Proteins in the 1,000 g pellet of Saccharomyces cerevisiae spheroplast lysate (1 to 244 of 3914)

Yeast spheroplasts from glucose-grown early-log cultures were lysed gently, and unbroken cells were removed with a 300 g spin. The lysate was then spun at increasing speeds, and this is the first and lowest-speed pellet. Such pellets are meant to give each organelle a characteristic profile across fractions, not to purify any one organelle.

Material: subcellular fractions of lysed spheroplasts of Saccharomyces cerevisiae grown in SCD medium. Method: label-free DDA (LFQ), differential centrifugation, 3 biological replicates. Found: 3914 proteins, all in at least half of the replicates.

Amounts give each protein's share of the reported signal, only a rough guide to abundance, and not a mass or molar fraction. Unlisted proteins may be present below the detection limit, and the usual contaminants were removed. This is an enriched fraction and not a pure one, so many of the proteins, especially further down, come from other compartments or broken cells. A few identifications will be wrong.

Elongation factor 1-alpha (TEF1): 1.8%, annotated in: cytoplasm and cytoskeleton; Plasma membrane ATPase 1 (PMA1/PMA2): 1.6%, annotated in: cell membrane; Glyceraldehyde-3-phosphate dehydrogenase 3 (TDH3): 1.4%, annotated in: cytoplasm and mitochondrion; Ketol-acid reductoisomerase, mitochondrial (ILV5): 1.1%, annotated in: mitochondrion; Pyruvate decarboxylase isozyme 1 (PDC1): 0.94%, annotated in: cytoplasm and nucleus; Large ribosomal subunit protein uL4A (RPL4A): 0.9%, annotated in: cytoplasm and nucleus; Enolase 2 (ENO2): 0.73%, annotated in: cytoplasm; Ubiquitin-ribosomal protein eS31 fusion protein (RPS31): 0.72%, annotated in: cytoplasm and nucleus; Ribosome-associated molecular chaperone SSB1 (SSB1): 0.69%, annotated in: cytoplasm; Heat shock protein SSA2 (SSA2): 0.68%, annotated in: cytoplasm and secreted; Heat shock protein 60, mitochondrial (HSP60): 0.6%, annotated in: mitochondrion; Large ribosomal subunit protein eL13B (RPL13B): 0.59%, annotated in: cytoplasm; Import motor subunit, mitochondrial (SSC1): 0.58%, annotated in: mitochondrion; Small ribosomal subunit protein uS5 (RPS2): 0.58%, annotated in: cytoplasm and nucleus; Histone H2B.2 (HTB2): 0.58%, annotated in: nucleus and chromosome.
ATP synthase subunit beta, mitochondrial (ATP2): 0.55%, annotated in: mitochondrion; ADP,ATP carrier protein 2 (PET9): 0.55%, annotated in: mitochondrion; Pyruvate kinase 1 (CDC19): 0.53%; Small ribosomal subunit protein eS7A (RPS7A): 0.51%, annotated in: cytoplasm and nucleus; Small ribosomal subunit protein eS8B (RPS8B/RPS8A): 0.5%, annotated in: cytoplasm; Fructose-bisphosphate aldolase (FBA1): 0.49%; Large ribosomal subunit protein eL20B (RPL20B/RPL20A): 0.49%, annotated in: cytoplasm; Small ribosomal subunit protein uS3 (RPS3): 0.48%, annotated in: cytoplasm; Alcohol dehydrogenase 1 (ADH1): 0.48%, annotated in: cytoplasm; Large ribosomal subunit protein uL22B (RPL17B): 0.46%, annotated in: cytoplasm; Large ribosomal subunit protein uL3 (RPL3): 0.46%, annotated in: cytoplasm; Small ribosomal subunit protein uS9B (RPS16B/RPS16A): 0.46%, annotated in: cytoplasm; Small ribosomal subunit protein eS27B (RPS27B/RPS27A): 0.45%, annotated in: cytoplasm; Non-selective voltage-gated ion channel 1 (POR1): 0.45%, annotated in: mitochondrion; Large ribosomal subunit protein eL8B (RPL8B): 0.45%, annotated in: cytoplasm.
Small ribosomal subunit protein uS2B (RPS0B): 0.44%, annotated in: cytoplasm; Protein ZEO1 (ZEO1): 0.43%, annotated in: cell membrane; ADP,ATP carrier protein 1 (AAC1): 0.41%, annotated in: mitochondrion; Small ribosomal subunit protein uS13B (RPS18B/RPS18A): 0.41%, annotated in: cytoplasm; Small ribosomal subunit protein eS12 (RPS12): 0.4%, annotated in: cytoplasm; Large ribosomal subunit protein uL1B (RPL1B/RPL1A): 0.4%, annotated in: cytoplasm; Large ribosomal subunit protein eL31A (RPL31A): 0.39%, annotated in: cytoplasm; Large ribosomal subunit protein uL2B (RPL2B/RPL2A): 0.38%, annotated in: cytoplasm; Large ribosomal subunit protein uL10 (RPP0): 0.38%, annotated in: cytoplasm; Endoplasmic reticulum chaperone BiP (KAR2): 0.37%, annotated in: endoplasmic reticulum; Large ribosomal subunit protein uL24B (RPL26B): 0.37%, annotated in: cytoplasm; Large ribosomal subunit protein eL27A (RPL27A/RPL27B): 0.37%, annotated in: cytoplasm; Small ribosomal subunit protein eS10A (RPS10A/RPS10B): 0.37%, annotated in: cytoplasm; Small ribosomal subunit protein eS1A (RPS1A): 0.36%, annotated in: cytoplasm; Flavohemoprotein (YHB1): 0.36%, annotated in: cytoplasm.
ATP synthase subunit alpha, mitochondrial (ATP1): 0.36%, annotated in: mitochondrion; Large ribosomal subunit protein uL5A (RPL11A): 0.36%, annotated in: cytoplasm and nucleus; Dihydroxy-acid dehydratase, mitochondrial (ILV3): 0.35%, annotated in: mitochondrion; Transposon Ty1-PR1 Gag-Pol polyprotein (TY1B-PR1): 0.35%, annotated in: cytoplasm and nucleus; Small ribosomal subunit protein eS4B (RPS4B/RPS4A): 0.35%, annotated in: cytoplasm; Small ribosomal subunit protein eS6B (RPS6B/RPS6A): 0.35%, annotated in: cytoplasm and nucleus; Large ribosomal subunit protein uL18 (RPL5): 0.35%, annotated in: cytoplasm and nucleus; Large ribosomal subunit protein uL23 (RPL25): 0.34%, annotated in: cytoplasm; Small ribosomal subunit protein uS15 (RPS13): 0.34%, annotated in: cytoplasm; Branched-chain-amino-acid aminotransferase, mitochondrial (BAT1): 0.34%, annotated in: mitochondrion; Eukaryotic translation initiation factor 5A-1 (HYP2): 0.34%, annotated in: cytoplasm; Protein disulfide-isomerase (PDI1): 0.34%, annotated in: endoplasmic reticulum; Small ribosomal subunit protein uS11A (RPS14A): 0.33%, annotated in: cytoplasm and nucleus; Large ribosomal subunit protein uL6A (RPL9A): 0.33%, annotated in: cytoplasm; Small ribosomal subunit protein eS24B (RPS24B/RPS24A): 0.33%, annotated in: cytoplasm.
Histone H2A.2 (HTA2/HTA1): 0.33%, annotated in: nucleus and chromosome; Large ribosomal subunit protein eL32 (RPL32): 0.33%, annotated in: cytoplasm; Small ribosomal subunit protein eS19B (RPS19B/RPS19A): 0.33%, annotated in: cytoplasm; 1,3-beta-glucanosyltransferase GAS1 (GAS1): 0.32%, annotated in: cell membrane and secreted; Large ribosomal subunit protein uL29B (RPL35B/RPL35A): 0.32%, annotated in: cytoplasm; Mitochondrial phosphate carrier protein (MIR1): 0.32%, annotated in: mitochondrion; Suppressor protein STM1 (STM1): 0.32%, annotated in: cytoplasm and nucleus; Small ribosomal subunit protein uS7 (RPS5): 0.32%, annotated in: cytoplasm; Small ribosomal subunit protein RACK1 (ASC1): 0.31%, annotated in: cytoplasm; Large ribosomal subunit protein P2A (RPP2A): 0.31%, annotated in: cytoplasm; Large ribosomal subunit protein uL30B (RPL7B): 0.31%, annotated in: cytoplasm; 10 kDa heat shock protein, mitochondrial (HSP10): 0.3%, annotated in: mitochondrion; Small ribosomal subunit protein uS17B (RPS11B/RPS11A): 0.3%, annotated in: cytoplasm; Large ribosomal subunit protein eL6B (RPL6B): 0.3%, annotated in: cytoplasm; Elongation factor 3A (YEF3): 0.3%, annotated in: cytoplasm and cytosol.
Small ribosomal subunit protein uS10 (RPS20): 0.3%, annotated in: cytoplasm; Small ribosomal subunit protein eS17B (RPS17B/RPS17A): 0.3%, annotated in: cytoplasm; Large ribosomal subunit protein uL15 (RPL28): 0.29%, annotated in: cytoplasm; Phosphoglycerate kinase (PGK1): 0.29%, annotated in: cytoplasm and mitochondrion; Large ribosomal subunit protein eL21A (RPL21A): 0.29%, annotated in: cytoplasm; Large ribosomal subunit protein uL11B (RPL12B/RPL12A): 0.29%, annotated in: cytoplasm; Large ribosomal subunit protein eL15A (RPL15A): 0.29%, annotated in: cytoplasm; Small ribosomal subunit protein uS19 (RPS15): 0.29%, annotated in: cytoplasm; Sphingolipid long chain base-responsive protein PIL1 (PIL1): 0.29%, annotated in: lipid droplet; Acetolactate synthase catalytic subunit, mitochondrial (ILV2): 0.29%, annotated in: mitochondrion; Elongation factor 2 (EFT1): 0.28%, annotated in: cytoplasm; Acetolactate synthase small subunit, mitochondrial (ILV6): 0.28%, annotated in: mitochondrion; Small ribosomal subunit protein eS25A (RPS25A/RPS25B): 0.28%, annotated in: cytoplasm; Large ribosomal subunit protein eL34A (RPL34A/RPL34B): 0.27%, annotated in: cytoplasm; Large ribosomal subunit protein eL14B (RPL14B/RPL14A): 0.27%, annotated in: cytoplasm.
Aconitate hydratase, mitochondrial (ACO1): 0.27%, annotated in: mitochondrion and cytoplasm; Actin (ACT1): 0.27%, annotated in: cytoplasm and cytoskeleton; Small ribosomal subunit protein eS21B (RPS21B): 0.27%, annotated in: cytoplasm; Large ribosomal subunit protein eL30 (RPL30): 0.26%, annotated in: cytoplasm; Small ribosomal subunit protein eS26A (RPS26A): 0.26%, annotated in: cytoplasm; Small ribosomal subunit protein eS28B (RPS28B): 0.26%, annotated in: cytoplasm; Large ribosomal subunit protein eL18B (RPL18B/RPL18A): 0.25%, annotated in: cytoplasm; Reticulon-like protein 1 (RTN1): 0.25%, annotated in: endoplasmic reticulum; Peptidyl-prolyl cis-trans isomerase C, mitochondrial (CPR3): 0.25%, annotated in: mitochondrion; Large ribosomal subunit protein eL19 (RPL19B/RPL19A): 0.23%, annotated in: cytoplasm; Large ribosomal subunit protein eL22A (RPL22A): 0.23%, annotated in: cytoplasm; Isocitrate dehydrogenase [NADP], mitochondrial (IDP1): 0.23%, annotated in: mitochondrion; Large ribosomal subunit protein eL33A (RPL33A): 0.23%, annotated in: cytoplasm; Small ribosomal subunit protein uS8B (RPS22B/RPS22A): 0.23%, annotated in: cytoplasm; Histone H4 (HHF1): 0.22%, annotated in: nucleus and chromosome.
Protein transport protein SSS1 (SSS1): 0.22%, annotated in: endoplasmic reticulum; Pyruvate dehydrogenase E1 component subunit beta, mitochondrial (PDB1): 0.22%, annotated in: mitochondrion; Protein MMF1, mitochondrial (MMF1): 0.22%, annotated in: mitochondrion; SRP-independent targeting protein 3 (PHO88): 0.22%, annotated in: endoplasmic reticulum and mitochondrion; Protein ARG5,6, mitochondrial (ARG5,6): 0.22%, annotated in: mitochondrion; Large ribosomal subunit protein P1A (RPP1A): 0.22%, annotated in: cytoplasm; Protein MRH1 (MRH1): 0.21%, annotated in: cell membrane and mitochondrion; Small ribosomal subunit protein uS12B (RPS23B/RPS23A): 0.21%, annotated in: cytoplasm; Small ribosomal subunit protein uS4B (RPS9B): 0.21%, annotated in: cytoplasm and nucleus; Large ribosomal subunit protein P2B (RPP2B): 0.21%, annotated in: cytoplasm; Phosphatidate cytidylyltransferase (CDS1): 0.21%, annotated in: endoplasmic reticulum and cytoplasmic vesicle; Phosphoglycerate mutase 1 (GPM1): 0.21%, annotated in: cytoplasm and mitochondrion; Large ribosomal subunit protein eL42B (RPL42B/RPL42A): 0.2%, annotated in: cytoplasm; Large ribosomal subunit protein eL36B (RPL36B): 0.2%, annotated in: cytoplasm; Large ribosomal subunit protein uL16 (RPL10): 0.2%, annotated in: cytoplasm.
Large ribosomal subunit protein uL30A (RPL7A): 0.2%, annotated in: cytoplasm; Small ribosomal subunit protein eS1B (RPS1B): 0.2%, annotated in: cytoplasm; Sterol 24-C-methyltransferase ERG6 (ERG6): 0.2%, annotated in: microsome and mitochondrion; Polyadenylate-binding protein, cytoplasmic and nuclear (PAB1): 0.2%, annotated in: cytoplasm and nucleus; ATP-dependent RNA helicase eIF4A (TIF1): 0.19%, annotated in: cytoplasm; Lanosterol 14-alpha demethylase CYP51 (ERG11): 0.19%, annotated in: endoplasmic reticulum; Triosephosphate isomerase (TPI1): 0.19%; ATP synthase subunit 5, mitochondrial (ATP5): 0.19%, annotated in: mitochondrion; Glyceraldehyde-3-phosphate dehydrogenase 2 (TDH2): 0.18%, annotated in: cytoplasm; Single-stranded nucleic acid-binding protein (SBP1): 0.18%, annotated in: cytoplasm and nucleus; Elongation factor 1-beta (EFB1): 0.18%; Mitochondrial import receptor subunit TOM22 (TOM22): 0.18%, annotated in: mitochondrion; Mitochondrial import receptor subunit TOM40 (TOM40): 0.18%, annotated in: mitochondrion; 2-isopropylmalate synthase 2, mitochondrial (LEU9): 0.17%, annotated in: mitochondrion; Protein BMH1 (BMH1): 0.17%.
Large ribosomal subunit protein eL38 (RPL38): 0.17%, annotated in: cytoplasm; Small ribosomal subunit protein uS14B (RPS29B): 0.17%, annotated in: cytoplasm; Serine hydroxymethyltransferase, mitochondrial (SHM1): 0.17%, annotated in: mitochondrion; 2-isopropylmalate synthase (LEU4): 0.17%, annotated in: cytoplasm and mitochondrion; Large ribosomal subunit protein uL14B (RPL23B/RPL23A): 0.16%, annotated in: cytoplasm; Single-stranded DNA-binding protein RIM1, mitochondrial (RIM1): 0.16%, annotated in: mitochondrion; ATP-dependent molecular chaperone HSC82 (HSC82): 0.16%, annotated in: cytoplasm and mitochondrion; Large ribosomal subunit protein uL13B (RPL16B): 0.16%, annotated in: cytoplasm; Vesicle-associated membrane protein-associated protein SCS2 (SCS2): 0.15%, annotated in: endoplasmic reticulum and nucleus; Small ribosomal subunit protein eS30B (RPS30B/RPS30A): 0.15%, annotated in: cytoplasm; Cytochrome c oxidase subunit 4, mitochondrial (COX4): 0.15%, annotated in: mitochondrion; Adenosylhomocysteinase (SAH1): 0.15%; ATP synthase subunit delta, mitochondrial (ATP16): 0.15%, annotated in: mitochondrion; Acyl carrier protein, mitochondrial (ACP1): 0.15%, annotated in: mitochondrion; RNA polymerase I termination factor (NSI1): 0.15%, annotated in: nucleus and nucleolus.
Isocitrate dehydrogenase [NAD] subunit 2, mitochondrial (IDH2): 0.14%, annotated in: mitochondrion; Very-long-chain enoyl-CoA reductase (TSC13): 0.14%, annotated in: endoplasmic reticulum; Mitochondrial GTP/GDP carrier protein 1 (GGC1): 0.14%, annotated in: mitochondrion; Large ribosomal subunit protein P1B (RPP1B): 0.14%, annotated in: cytoplasm; Mitochondrial import inner membrane translocase subunit TIM9 (TIM9): 0.14%, annotated in: mitochondrion; rRNA 2'-O-methyltransferase fibrillarin (NOP1): 0.14%, annotated in: nucleus and nucleolus; Aldehyde dehydrogenase 5, mitochondrial (ALD5): 0.14%, annotated in: mitochondrion; C-8 sterol isomerase ERG2 (ERG2): 0.13%, annotated in: endoplasmic reticulum; Dihydrolipoyllysine-residue acetyltransferase component of pyruvate dehydrogenase complex, mitochondrial (LAT1): 0.13%, annotated in: mitochondrion; Nucleolar protein 56 (NOP56): 0.13%, annotated in: nucleus and nucleolus; Mitochondrial 15S rRNA processing factor CCM1 (CCM1): 0.13%, annotated in: mitochondrion; Nascent polypeptide-associated complex subunit beta-1 (EGD1): 0.13%, annotated in: cytoplasm and nucleus; Nascent polypeptide-associated complex subunit alpha (EGD2): 0.13%, annotated in: cytoplasm and nucleus; ATP-dependent RNA helicase SUB2 (SUB2): 0.13%, annotated in: nucleus; Large ribosomal subunit protein eL6A (RPL6A): 0.13%, annotated in: cytoplasm.
Acetylornithine aminotransferase, mitochondrial (ARG8): 0.13%, annotated in: mitochondrion; Mitochondrial protein import protein MAS5 (YDJ1): 0.12%, annotated in: cytoplasm and perinuclear region; Translationally-controlled tumor protein homolog (TMA19): 0.12%, annotated in: cytoplasm and cytoskeleton; Large ribosomal subunit protein uL4B (RPL4B): 0.12%, annotated in: cytoplasm and nucleus; C-1-tetrahydrofolate synthase, mitochondrial (MIS1): 0.12%, annotated in: mitochondrion; Dolichol-phosphate mannosyltransferase (DPM1): 0.12%, annotated in: endoplasmic reticulum; Cytochrome b-c1 complex subunit 2, mitochondrial (QCR2): 0.12%, annotated in: mitochondrion; Alcohol dehydrogenase 3, mitochondrial (ADH3): 0.12%, annotated in: mitochondrion; Isocitrate dehydrogenase [NADP] (IDP3/IDP2): 0.12%; DnaJ homolog 1, mitochondrial (MDJ1): 0.12%, annotated in: mitochondrion; ARS-binding factor 2, mitochondrial (ABF2): 0.12%, annotated in: mitochondrion and nucleus; THO complex subunit MFT1 (MFT1): 0.12%, annotated in: nucleus; V-type proton ATPase catalytic subunit A (VMA1): 0.11%, annotated in: vacuole; Small ribosomal subunit protein eS7B (RPS7B): 0.11%, annotated in: cytoplasm and nucleus; 5-aminolevulinate synthase, mitochondrial (HEM1): 0.11%, annotated in: mitochondrion.
Pyruvate dehydrogenase E1 component subunit alpha, mitochondrial (PDA1): 0.11%, annotated in: mitochondrion; Ribosome assembly factor MRT4 (MRT4): 0.11%, annotated in: nucleus and nucleolus; Large ribosomal subunit protein uL13A (RPL16A): 0.11%, annotated in: cytoplasm; Malate dehydrogenase, mitochondrial (MDH1): 0.11%, annotated in: mitochondrion; Large ribosomal subunit protein eL33B (RPL33B): 0.11%, annotated in: cytoplasm; Mitochondrial import receptor subunit TOM20 (TOM20): 0.11%, annotated in: mitochondrion; Fatty acid synthase subunit beta (FAS1): 0.11%; Isocitrate dehydrogenase [NAD] subunit 1, mitochondrial (IDH1): 0.11%, annotated in: mitochondrion; Threonine dehydratase, mitochondrial (ILV1): 0.11%, annotated in: mitochondrion; ATP synthase subunit 4, mitochondrial (ATP4): 0.11%, annotated in: mitochondrion; Elongation factor 1-gamma 2 (TEF4): 0.11%, annotated in: cytoplasm; ATP synthase subunit d, mitochondrial (ATP7): 0.11%, annotated in: mitochondrion; Eukaryotic peptide chain release factor GTP-binding subunit (SUP35): 0.11%, annotated in: cytoplasm; ATP-dependent RNA helicase DED1 (DED1): 0.11%, annotated in: cytoplasm; 26S proteasome regulatory subunit RPN6 (RPN6): 0.11%.
ATP synthase subunit H, mitochondrial (ATP14): 0.11%, annotated in: mitochondrion; Small ribosomal subunit protein uS2A (RPS0A): 0.1%, annotated in: cytoplasm; External NADH-ubiquinone oxidoreductase 1, mitochondrial (NDE1): 0.1%, annotated in: mitochondrion; Ribosome-associated molecular chaperone SSB2 (SSB2): 0.1%, annotated in: cytoplasm; 13 kDa ribonucleoprotein-associated protein (SNU13): 0.1%, annotated in: nucleus and nucleolus; Coronin-like protein (CRN1): 0.1%; Acetyl-CoA carboxylase (ACC1): 0.1%, annotated in: cytoplasm and endoplasmic reticulum; Cytochrome b-c1 complex subunit 7, mitochondrial (QCR7): 0.1%, annotated in: mitochondrion; Protein YOP1 (YOP1): 0.1%, annotated in: endoplasmic reticulum and Golgi; Peptidyl-prolyl cis-trans isomerase (CPR1): 0.1%, annotated in: cytoplasm and nucleus; Nucleolar protein 58 (NOP58): 0.1%, annotated in: nucleus and nucleolus; Citrate synthase, mitochondrial (CIT1): 0.1%, annotated in: mitochondrion; Sphingolipid long chain base-responsive protein LSP1 (LSP1): 0.099%, annotated in: cytoplasm and cell cortex; Citrate/oxoglutarate carrier protein (YHM2): 0.099%, annotated in: mitochondrion; Heat shock protein SSA1 (SSA1): 0.098%, annotated in: cytoplasm and secreted.
Glucose-6-phosphate isomerase (PGI1): 0.098%, annotated in: cytoplasm and cytosol; V-type proton ATPase subunit a, vacuolar isoform (VPH1): 0.098%, annotated in: vacuole; Dihydrolipoyl dehydrogenase, mitochondrial (LPD1): 0.098%, annotated in: mitochondrion; H/ACA ribonucleoprotein complex subunit CBF5 (CBF5): 0.097%, annotated in: nucleus and nucleolus; 1,3-beta-glucan synthase component FKS1 (FKS1): 0.096%, annotated in: mitochondrion and cell membrane; Elongation factor Tu, mitochondrial (TUF1): 0.096%, annotated in: mitochondrion; Aminopeptidase Y (APE3): 0.096%, annotated in: vacuole; Squalene synthase ERG9 (ERG9): 0.096%, annotated in: endoplasmic reticulum and microsome; GTP-binding protein RHO1 (RHO1): 0.096%, annotated in: cell membrane and endosome membrane; Large ribosomal subunit protein eL24B (RPL24B): 0.095%, annotated in: cytoplasm; Peroxiredoxin AHP1 (AHP1): 0.095%, annotated in: cytoplasm; Cell wall protein ECM33 (ECM33): 0.095%, annotated in: cell membrane and secreted; NAD-dependent malic enzyme, mitochondrial (MAE1): 0.094%, annotated in: mitochondrion; Mitochondrial import inner membrane translocase subunit TIM23 (TIM23): 0.093%, annotated in: mitochondrion; ATP synthase subunit gamma, mitochondrial (ATP3): 0.093%, annotated in: mitochondrion.
Small ribosomal subunit protein uS14A (RPS29A): 0.093%, annotated in: cytoplasm; Cytochrome b-c1 complex subunit 1, mitochondrial (COR1): 0.092%, annotated in: mitochondrion; V-type proton ATPase subunit B (VMA2): 0.092%, annotated in: vacuole; Protoplast secreted protein 2 (PST2): 0.09%, annotated in: secreted; Fatty acid elongase 3 (ELO3): 0.089%, annotated in: endoplasmic reticulum; Histone H3 (HHT1): 0.088%, annotated in: nucleus and chromosome; Homoisocitrate dehydrogenase, mitochondrial (LYS12): 0.088%, annotated in: mitochondrion; Glycerol-1-phosphate phosphohydrolase 1 (GPP1): 0.087%, annotated in: cytoplasm and nucleus; Peptidyl-prolyl cis-trans isomerase D (CPR5): 0.087%, annotated in: endoplasmic reticulum; Dolichyl-phosphate-mannose--protein mannosyltransferase 2 (PMT2): 0.087%, annotated in: endoplasmic reticulum; RNA-binding protein SRO9 (SRO9): 0.086%, annotated in: cytoplasm; GrpE protein homolog, mitochondrial (MGE1): 0.086%, annotated in: mitochondrion; Mitochondrial import receptor subunit TOM70 (TOM70): 0.086%, annotated in: mitochondrion; Large ribosomal subunit protein eL43B (RPL43B/RPL43A): 0.086%, annotated in: cytoplasm; ATP synthase subunit e, mitochondrial (TIM11): 0.086%, annotated in: mitochondrion.
Squalene epoxidase ERG1 (ERG1): 0.084%, annotated in: microsome membrane and endoplasmic reticulum; Heat shock protein homolog SSE1 (SSE1): 0.083%, annotated in: cytoplasm; Mitochondrial import receptor subunit TOM5 (TOM5): 0.083%, annotated in: mitochondrion; Translocation protein SEC72 (SEC72): 0.083%, annotated in: cytoplasm.

Plasma membrane ATPase PMA1, histone H2B and mitochondrial proteins such as HSP60, SSC1, ATP2, PET9 and POR1 rank high, consistent with large membranes, nuclei and mitochondria sedimenting early. Abundant cytosolic enzymes and ribosomal proteins are also prominent, so this is a crude fraction.